== Macaca mulatta CTNNB1, Catenin beta-1 [F7GNE4] ==

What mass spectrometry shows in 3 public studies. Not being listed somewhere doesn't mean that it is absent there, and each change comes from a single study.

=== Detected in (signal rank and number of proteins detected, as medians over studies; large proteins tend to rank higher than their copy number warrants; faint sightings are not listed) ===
• skin of back — rank 350 of 5300 (1 study)
• lung — rank 530 of 6200 (1 study)
• pancreas — rank 670 of 5300 (1 study)
• supramarginal gyrus — rank 780 of 6200 (1 study)
• frontal pole — rank 770 of 6000 (1 study)
• stomach — rank 810 of 6600 (1 study)
• superior temporal gyrus — rank 810 of 6000 (1 study)
• hippocampus — rank 800 of 5800 (1 study)
• hypothalamus — rank 860 of 6100 (1 study)
• kidney — rank 970 of 5900 (1 study)
• cecum — rank 1000 of 6500 (1 study)
• facial skin — rank 820 of 3400 (1 study)
• adrenal gland — rank 1200 of 7100 (1 study)
• fallopian tube — rank 1100 of 6400 (1 study)
• pituitary gland — rank 1200 of 7200 (1 study)
• thyroid gland — rank 1100 of 5000 (1 study)
• dorsolateral prefrontal cortex — rank 530 of 1100 (1 study)
• ileocecum — rank 1200 of 5300 (1 study)
• carotid artery — rank 1100 of 4500 (1 study)
• spleen — rank 1400 of 6400 (1 study)
• duodenum — rank 1300 of 5900 (1 study)
• ovary — rank 1100 of 4400 (1 study)
• liver — rank 1400 of 4900 (1 study)
• entorhinal cortex — rank 710 of 1300 (1 study)
• uterus — rank 1500 of 4800 (1 study)
• heart — rank 1200 of 3300 (1 study)
• primary visual cortex — rank 760 of 1200 (1 study)
• thymus — rank 1900 of 6800 (1 study)
• femoral artery — rank 2200 of 3500 (1 study)
• aortic arch — rank 2600 of 4800 (1 study)

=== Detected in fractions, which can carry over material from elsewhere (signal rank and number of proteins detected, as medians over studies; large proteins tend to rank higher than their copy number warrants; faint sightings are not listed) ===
• lens nucleus, water-insoluble fraction — rank 43 of 270 (1 study)

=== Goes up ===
• water-insoluble vs water-soluble fraction, young [lens nucleus of female rhesus macaques]: 8.1× (n=4)
• water-insoluble vs water-soluble fraction, old [lens nucleus of female rhesus macaques]: 4.8× (n=4)